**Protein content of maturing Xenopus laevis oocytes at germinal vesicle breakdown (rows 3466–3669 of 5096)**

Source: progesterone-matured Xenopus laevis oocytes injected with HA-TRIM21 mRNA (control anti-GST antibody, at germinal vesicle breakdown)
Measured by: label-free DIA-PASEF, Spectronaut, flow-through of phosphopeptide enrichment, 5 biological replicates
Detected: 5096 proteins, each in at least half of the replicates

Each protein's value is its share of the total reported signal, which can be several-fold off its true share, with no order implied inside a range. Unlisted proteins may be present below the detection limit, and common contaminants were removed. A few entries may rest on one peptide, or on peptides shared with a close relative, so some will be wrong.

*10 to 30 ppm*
aars2.L, Alanine--tRNA ligase [A0A1L8G6U9]
abitram, Protein Abitram [Q6GR35]
acsl3.S, long-chain-fatty-acid--CoA ligase [A0A1L8G4N3]
acyp1, Acylphosphatase-1 [Q6DE05]
adprm, Manganese-dependent ADP-ribose/CDP-alcohol diphosphatase [Q7T0Q0]
afmid.L, Kynurenine formamidase [A0A1L8ETN8]
ahnak.L, neuroblast differentiation-associated protein AHNAK [A0A8J1MWV8]
aifm1.L, Apoptosis-inducing factor 1, mitochondrial isoform X1 [A0A1L8F6P6]
akap1.S, A-kinase anchor protein 1, mitochondrial [A0A1L8H8J4]
aldh16a1.S, Aldehyde dehydrogenase 16 family member A1 S homeolog [Q498I4]
aldh1l2.S, 10-formyltetrahydrofolate dehydrogenase [A0A1L8GUQ3]
amacr.L, Alpha-methylacyl-CoA racemase [A0A974E2I4]
ankdd1b.L, Ankyrin repeat and death domain-containing protein 1B isoform X1 [A0A1L8I2S2]
ankfy1.L, Rabankyrin-5 isoform X1 [A0A1L8HGA0]
apba3.S, Amyloid-beta A4 precursor protein-binding family A member 3 isoform X1 [A0A1L8HMX8]
araf.L, non-specific serine/threonine protein kinase [A0A974C5I3]
araf.S, non-specific serine/threonine protein kinase [A0A974C240]
arl2bp, ADP-ribosylation factor-like protein 2-binding protein [Q6DDX7]
arpc1b-b, Actin-related protein 2/3 complex subunit 1B-B [Q6GNU1]
arpin, Arpin [Q66IV5]
atp5pd.L, ATP synthase subunit d, mitochondrial [A0A974BY34]
aurka-a, Aurora kinase A-A [Q91820]
aurkb-a, Aurora kinase B-A [Q6DE08]
B1WBA0, Alpha-2-macroglobulin-like 1 L homeolog precursor
bcap31.L, Endoplasmic reticulum transmembrane protein [A0A8J0U7C6]
c2cd5.L, C2 domain-containing protein 5 isoform X2 [A0A8J1MIY7]
cacybp.S, Calcyclin-binding protein [A0A974D1U3]
caprin1.S, Cell cycle associated protein 1 S homeolog isoform X4 [A0A8J0UZC6]
carm1, Histone-arginine methyltransferase CARM1 [Q5XK84]
casp10.S, Caspase 10 S homeolog [Q9IB62]
cct7-prov, T-complex protein 1 subunit eta [Q7ZXA9]
cdk13.L, Cyclin-dependent kinase 13 [A0A1L8FWZ8]
chtf8.L, Chromosome transmission fidelity protein 8 homolog [A0A974HNX0]
clint1.L, Clathrin interactor 1 L homeolog [Q5FWV2]
cltb.L, Clathrin light chain [A0A974HSR6]
cmbl, Carboxymethylenebutenolidase homolog [Q5XH09]
cnbpb, Cellular nucleic acid binding protein b isoform X1 [A0A8J1MU96]
cnot10-b, CCR4-NOT transcription complex subunit 10-B [Q6NU53]
cog4.L, Conserved oligomeric Golgi complex subunit 4 [A0A1L8GLF5]
commd3.L, COMM domain-containing protein 3 [Q5M988]
commd8.S, COMM domain-containing protein [A0A974I0G7]
crcp.S, DNA-directed RNA polymerase III subunit RPC9 [A0A8J1MB30]
creld2-a, Cysteine-rich with EGF-like domain protein 2-A [Q5XH36]
ctsv.L, Cathepsin L2 isoform X1 [A0A8J0U8U9]
ddost, Dolichyl-diphosphooligosaccharide--protein glycosyltransferase 48 kDa subunit [Q6GNR9]
ddx19b.S, RNA helicase [Q7ZWV1]
dguok, Deoxyguanosine kinase, mitochondrial [Q6GPW6]
dhx38.L, RNA helicase [A0A1L8GKT5]
dkc1.L, H/ACA ribonucleoprotein complex subunit DKC1 isoform X1 [A0A8J0TJR3]
dnaja4.1.L, DnaJ heat shock protein family (Hsp40) member A4 L homeolog isoform X1 [A0A1L8HZM9]
dnajc7.S, DnaJ homolog subfamily C member 7 [A0A1L8EKF0]
dusp19.L, protein-tyrosine-phosphatase [A0A1L8EWN0]
dvl2, Segment polarity protein dishevelled homolog DVL-2 [P51142]
eif3h, Eukaryotic translation initiation factor 3 subunit H [Q5PPY6]
enoph1.S, Enolase-phosphatase E1 [A0A8J0U6M8]
eola1.S, ASCH domain-containing protein [A0A974C3T3]
fancd2.L, FA complementation group D2 L homeolog isoform X1 [A0A1L8GP71]
fanci.L, FA complementation group I L homeolog isoform X1 [A0A1L8H0X8]
fbp2, fructose-bisphosphatase [Q9I8B2]
fcgbp.S, IgGFc-binding protein [A0A8J0TH49]
fermt2.L, FERM domain containing kindlin 2 L homeolog isoform X3 [A0A8J0TEX9]
fggy.L, FGGY carbohydrate kinase domain-containing protein isoform X1 [A0A8J1MV04]
gabpa.S, GA-binding protein alpha chain [A0A1L8H527]
gnai3.S, Guanine nucleotide-binding protein G(i) subunit alpha-3 [A0A974DIX6]
gnb1.L, Guanine nucleotide-binding protein G(I)/G(S)/G(T) subunit beta-1 [A0A1L8FM39]
gpatch11.L, G patch domain-containing protein 11 [A0A8J0V7D5]
gpt2, Alanine aminotransferase 2 [Q6GM82]
gpx3.S, Glutathione peroxidase [A0A8J0PX46]
grp.L, Gastrin-releasing peptide [A0A1L8I2M4]
gtf2b, Transcription initiation factor IIB [P29054]
hid1.L, Protein HID1 [A0A8J1LRJ0]
hikeshi, Protein Hikeshi [Q6DCU7]
hs1bp3.S, HCLS1-binding protein 3 [A0A1L8G590]
ift22.S, Intraflagellar transport protein 22 homolog [A0A8J0UAL7]
ints9, Integrator complex subunit 9 [Q6DFF4]
kdm5c.L, [histone H3]-trimethyl-L-lysine(4) demethylase [A0A8J0TWY9]
khsrp.L, KH-type splicing regulatory protein L homeolog precursor [A0A8J0QDG6]
lamtor1, Ragulator complex protein LAMTOR1 [Q7SYW7]
lancl2.L, LanC-like protein 2 [A0A1L8FWP6]
lcmt2.L, tRNA wybutosine-synthesizing protein 4 [A0A8J1MPJ7]
LOC100158266, Beta-hexosaminidase subunit beta [B0JZW3]
LOC108702883, Protein mono-ADP-ribosyltransferase PARP14 [A0A1L8ENP2]
LOC108703850, Zinc finger protein 239 [A0A8J0U2T6]
LOC108704979, Mucin-2 [A0A8J1MVK3]
LOC108706912, Alcohol dehydrogenase 1 [A0A1L8HNS0]
LOC108710089, Paired mesoderm homeobox protein 2A [A0A1L8HBM1]
LOC108712767, AP2-associated protein kinase 1 isoform X2 [A0A1L8GSB4]
LOC108716087, tRNA (32-2'-O)-methyltransferase regulator THADA [A0A8J1KNY7]
LOC108717194, Cytosolic 5'-nucleotidase 1A [A0A1L8GBY7]
LOC108717216, Mitotic-spindle organizing protein 2B isoform X2 [A0A8J0VCK2]
LOC121393050, [Pyruvate dehydrogenase [acetyl-transferring]]-phosphatase 1, mitochondrial [A0A8J1KYU5]
LOC121396900, Uncharacterized protein LOC121396900 [A0A8J1LFX0]
lsm14a-b, Protein LSM14 homolog A-B [Q8AVJ2]
med24, Mediator of RNA polymerase II transcription subunit 24 [Q6PI53]
MGC75760.L, homocysteine S-methyltransferase [A0A1L8HH55]
mindy3.S, Ubiquitin carboxyl-terminal hydrolase MINDY [A0A1L8FQZ4]
mink1.L, non-specific serine/threonine protein kinase [A0A8J1MH66]
mms19, MMS19 nucleotide excision repair protein homolog [Q6DCF2]
mrpl33.L, Large ribosomal subunit protein bL33m [A0A1L8G6S3]
mrpl52.L, Large ribosomal subunit protein mL52 [A0A1L8HYR6]
mrps18b.L, Small ribosomal subunit protein mS40 [A0A1L8F8M5]
mtarc1.L, mitochondrial amidoxime-reducing component 1-like [A0A1L8I314]
mtrex.S, Exosome RNA helicase MTR4 [A0A1L8HRK6]
mvb12b.S, Multivesicular body subunit 12B isoform X1 [A0A1L8F1T9]
nabp2-a, SOSS complex subunit B1-A [Q6DE02]
nckap1, Nck-associated protein 1 [Q640K3]
ndufa12.S, NADH dehydrogenase [ubiquinone] 1 alpha subcomplex subunit 12 [A0A1L8GUL6]
nek9, Serine/threonine-protein kinase Nek9 [Q7ZZC8]
nf1.L, Neurofibromin isoform X4 [A0A1L8HGF2]
nme3.L, Nucleoside diphosphate kinase 3-B [Q66KP0]
panx2.S, Pannexin [A0A1L8GU32]
pdxk.L, Pyridoxal kinase [A0A1L8HBR2]
pebp1.2.S, Phosphatidylethanolamine-binding protein 1 [A0A974I1J7]
pex5.S, Peroxisomal targeting signal 1 receptor [A0A1L8FDW4]
pgp.L, Glycerol-3-phosphate phosphatase [A0A1L8EYJ4]
phr.L, Deoxyribodipyrimidine photo-lyase [A0A8J0U5A8]
pik3r4.S, non-specific serine/threonine protein kinase [A0A1L8FRJ7]
plcg1.L, 1-phosphatidylinositol 4,5-bisphosphate phosphodiesterase gamma [A0A1L8EU11]
plk1.L, Serine/threonine-protein kinase PLK [A0A1L8EYC7]
plxna1.L, Plexin A1 L homeolog isoform X2 [A0A1L8GPU4]
polr3a.L, DNA-directed RNA polymerase subunit [Q7ZXW5]
ppie.L, Peptidyl-prolyl cis-trans isomerase E [A0A8J0UFB0]
ppp1r2.L, Protein phosphatase 1 regulatory inhibitor subunit 2 L homeolog isoform X1 [A0A8J1KKV6]
prcc.S, Proline-rich protein PRCC isoform X1 [A0A8J0TQI4]
prkaca.L, cAMP-dependent protein kinase catalytic subunit alpha [A0A1L8H2K5]
prkar2a.L, cAMP-dependent protein kinase type II-alpha regulatory subunit [A0A1L8GPR3]
prkcd.L, Protein kinase C delta type [A0A8J0USY1]
prkcd.S, Protein kinase C delta type [Q6DCJ8]
psmc6.L, 26S proteasome regulatory subunit 10B [A0A1L8F9T2]
psmg2, Proteasome assembly chaperone 2 [Q7SYV1]
ptp4a2.S, Protein tyrosine phosphatase type IVA 2 [A0A974DHM4]
rabl6.S, Rab-like protein 6 isoform X2 [A0A1L8F0V6]
rbm42.L, RNA-binding protein 42 [A0A974CJQ2]
rdx.L, Radixin [A0A8J1MAK1]
ric8a, Chaperone Ric-8A [Q45TX8]
rimklb.S, N-acetylaspartylglutamate synthase [A0A1L8FDU1]
rpa2-b, Replication protein A 32 kDa subunit-B [A1L2H9]
rpain-a, RPA-interacting protein A [Q9W704]
rpain-b, RPA-interacting protein B [Q5M782]
rpp14.S, Ribonuclease P protein subunit p14 [A0A8J0TX70]
rps6ka, Ribosomal protein S6 kinase 2 alpha [P10665]
scrn3.L, Secernin-3 isoform X1 [A0A8J0TSA5]
sec22b.S, Vesicle-trafficking protein SEC22b-a isoform X1 [A0A8J0UZH3]
sec24b.L, Protein transport protein Sec24B isoform X1 [A0A1L8HUR0]
sec61b.L, Protein transport protein Sec61 subunit beta [A0A974CMH1]
sf3b5.S, Splicing factor 3B subunit 5 [A0A974HHG9]
sh2d4a.L, SH2 domain-containing protein 4A [A0A1L8HWE9]
sh3glb2.S, Endophilin-B2 [A0A1L8F1I2]
snx30.L, Sorting nexin-30 [A0A1L8HXX7]
spag1.S, Sperm-associated antigen 1 isoform X2 [A0A8J0SY62]
spata20.L, Spermatogenesis-associated protein 20 isoform X1 [A0A1L8EUG3]
ssuh2.L, protein SSUH2 homolog isoform X1 [A0A1L8GPH4]
stmn1-b, Stathmin-1-B [Q09005]
stx4.L, MGC130995 protein [Q32NP4]
supt6h.S, Transcription elongation factor spt6 [A0A8J1MD29]
tcof1.S, Treacher Collins-Franceschetti syndrome 1 S homeolog isoform X9 [A0A1L8GR90]
tdp2, Tyrosyl-DNA phosphodiesterase 2 [A5D8M0]
tdrd7, Tudor domain-containing protein 7 [Q6NU04]
thumpd1.S, THUMP domain-containing protein [A0A974BV92]
timeless.L, Protein timeless homolog isoform X1 [A0A8J1M9S8]
tom1.L, Target of Myb protein 1 [A0A1L8GNT9]
trap1.S, Heat shock protein 75 kDa, mitochondrial [A0A1L8EQP6]
trip12.S, E3 ubiquitin-protein ligase [A0A1L8G551]
ttl.L, Tubulin--tyrosine ligase [A0A1L8G7E4]
tubgcp3, Gamma-tubulin complex component 3 homolog [O73787]
twf1, Twinfilin-1 [Q68F50]
ube2v2, Ubiquitin-conjugating enzyme E2 variant 2 [Q7ZYP0]
ube3a.L, Ubiquitin-protein ligase E3A [A0A1L8HGV0]
ubr4.S, E3 ubiquitin-protein ligase UBR4 isoform X5 [A0A8J0T7N2]
usp9x.S, ubiquitinyl hydrolase 1 [A0A1L8H6G5]
vps39.L, Vam6/Vps39-like protein [A0A8J1LJ09]
XELAEV_18003904mg, Steroid 17-alpha-hydroxylase/17,20 lyase [A0A974BRX5]
XELAEV_18003916mg, TFIID subunit TAF5 NTD2 domain-containing protein [A0A974BSE9]
XELAEV_18006101mg, Dipeptidyl peptidase 9 [A0A974DY32]
XELAEV_18006533mg, Glyoxylate reductase/hydroxypyruvate reductase [A0A974DZG1]
XELAEV_18007073mg, Ig-like domain-containing protein [A0A974I441]
XELAEV_18007555mg, Cytochrome c oxidase subunit [A0A974I4L7]
XELAEV_18009133mg, Trafficking protein particle complex subunit 11 [A0A974I0Q8]
XELAEV_18009255mg, Mothers against decapentaplegic homolog [A0A974DT74]
XELAEV_180096082mg, DNA-directed RNA polymerase [A0A974DUT1]
XELAEV_18010568mg, RING finger protein 113A [A0A974DWW5]
XELAEV_18010633mg, 26S proteasome non-ATPase regulatory subunit 9 [A0A974I253]
XELAEV_18012530mg, Protein OSCP1 [A0A974HY74]
XELAEV_18012963mg, 28S ribosomal protein S9, mitochondrial [A0A974DQI4]
XELAEV_18019137mg, RNA helicase [A0A974DH39]
XELAEV_18026124mg, Epithelial cell adhesion molecule [A0A974CTC0]
XELAEV_18026281mg, WH1 domain-containing protein [A0A974HJ54]
XELAEV_18027417mg, DNA-directed RNA polymerases I, II, and III subunit RPABC3 [A0A974CVH3]
XELAEV_18028054mg, Rho-associated protein kinase [A0A974CXJ5]
XELAEV_18028191mg, Uncharacterized protein [A0A974CZ74]
XELAEV_18028880mg, Mitochondrial nucleoid factor 1 [A0A974CQK3]
XELAEV_18030013mg, Cytoplasmic protein [A0A974CSL1]
XELAEV_18033062mg, Heterogeneous nuclear ribonucleoprotein A2 homolog 1 [P51989]
XELAEV_18033317mg, Zinc finger CHCC-type domain-containing protein [A0A974CJ40]
XELAEV_18034104mg, Uncharacterized protein [A0A974CKJ9]
XELAEV_18036690mg, Alpha-2-macroglobulin-like protein 1 [A0A974H9Z2]
XELAEV_18038637mg, Immunoglobulin-binding protein 1 [A0A974C6B9]
XELAEV_18041749mg, CP-type G domain-containing protein [A0A974C3E2]
XELAEV_18042205mg, COMM domain-containing protein 5 [A0A974C3R9]
XELAEV_18045208mg, non-specific serine/threonine protein kinase [A0A974C0A4]
zc3h15.S, Zinc finger CCCH domain-containing protein 15 [A0A1L8EPZ9]
zfyve16.L, Zinc finger FYVE domain-containing protein [A0A1L8I1V2]
zmym3.L, Zinc finger MYM-type protein 3 [A0A1L8F6Y9]
zp4.L, Zona pellucida sperm-binding protein 4 [A0A974HRX3]